**K11H12.1 – Putative bolA-like protein K11H12.1, Caenorhabditis elegans**

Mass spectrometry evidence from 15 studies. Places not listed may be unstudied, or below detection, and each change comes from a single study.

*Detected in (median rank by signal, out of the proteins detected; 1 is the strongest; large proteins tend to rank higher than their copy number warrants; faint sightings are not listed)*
* L4 larva: #1200 of 6000 (1 study)
* whole animal: #1500 of 5200 (2 studies, 1100 to 1900)
* adult worm: #1100 of 2100 (1 study)
* whole organism: #1700 of 4100 (4 studies, 1300 to 2400)
* whole body: #2100 of 5200 (6 studies, 1500 to 3500)
* young adult: #2300 of 5400 (1 study)
* gonad: #1700 of 2700 (1 study)

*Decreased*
* adult day 12 vs adult day 2, both control RNAi — whole adult Caenorhabditis elegans worms fed E. coli HT115 — 1.8× (n=5)